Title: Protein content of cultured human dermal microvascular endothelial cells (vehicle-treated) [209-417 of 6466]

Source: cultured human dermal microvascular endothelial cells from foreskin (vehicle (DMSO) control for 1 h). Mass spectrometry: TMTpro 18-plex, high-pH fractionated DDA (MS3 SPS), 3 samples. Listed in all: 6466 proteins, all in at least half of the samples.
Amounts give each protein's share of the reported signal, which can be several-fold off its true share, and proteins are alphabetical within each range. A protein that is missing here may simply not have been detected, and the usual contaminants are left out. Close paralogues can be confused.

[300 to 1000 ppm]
ACADVL
ACAT1
ACIN1
ACO2
ACTR3
ADAR
ADSS2
AFDN
AKAP9
ALDH2
ANXA4
ANXA5
AP2A1
APP
ARHGDIB
ARPC2
ATIC
ATL3
ATP5F1B
BZW1
CAPZA1
CARS1
CAST
CAV1
CCAR2
CDC37
CHD4
CLIP1
COPB1
COPG1
CORO1C
CSE1L
CTNNB1
CTSD
CTTN
CUL4B
CYFIP1
DBN1
DCTN1
DDB1
DDX1
DDX17
DDX21
DDX46
DNM1L
DPP3
ECPAS
EEF1B2
EHD1
EHD2
EIF3B
EIF3L
EIF4A1
EIF4G2
EIF5A
ERAP1
ERAP2
ESYT1
ETF1
FAM120A
FRYL
FSCN1
G6PD
GARS1
GDI2
GOLGA4
GPI
GSPT1
GSTO1
GSTP1
H1-3
H1-5
HADHB
HEATR1
HIP1R
HNRNPH1
HNRNPUL2
HSPB1
HSPE1
HSPH1
IDE
IDH2
IFI16
IGF2BP3
ILF2
IPO5
IPO7
ITGB1
ITPR2
KARS1
KHSRP
KLC1
KPNA3
KRT18
LAMB1
LAMC1
LAP3
LETM1
LMNB2
LONP1
LTA4H
MACROH2A1
MAOA
MARS1
MDH2
MTDH
MYO1B
MYO1D
MYO5A
MYO6
MYO9B
NAA15
NASP
NCKAP1
NDUFS1
NIBAN2
NME2
NOMO3
NONO
NSF
NUDC
NUP93
OLA1
PA2G4
PABPC1
PAK2
PALM2AKAP2
PCBP1
PCNA
PDCD6IP
PDLIM1
PECAM1
PGD
PIK3C2A
PLIN3
PLOD1
PLOD2
PLXND1
PPFIBP1
PPIB
PPP2R1A
PRDX5
PRKCSH
PRRC2C
PSMA7
PSMC3
PSMC5
PSMD2
PSMD3
PSME1
PTK2
PTPN1
PUF60
PXDN
PYGB
QARS1
RACK1
RANGAP1
RARS1
RBMX
RCN1
RECQL
RELN
ROCK2
RPL5
RPL6
RPL7
RPLP0
RPS10
RPS3A
RPS4Y1
RPS9
RTCB
RTN4
RTRAF
SAFB
SEPTIN7
SEPTIN9
SF3B2
SH3GL1
SHMT2
SMC1A
SMC2
SMC3
SRSF1
SSB
STAT1
STMN1
STOM
SUGT1
SUPT16H
SWAP70
SYNM
TAGLN2
TARS1
TCOF1
TFRC
TJP2
TOP1
TP53BP1
TPM3
TRIM28
TXNRD1
USO1
USP7
UTP20
VDAC1
WARS1
WDR1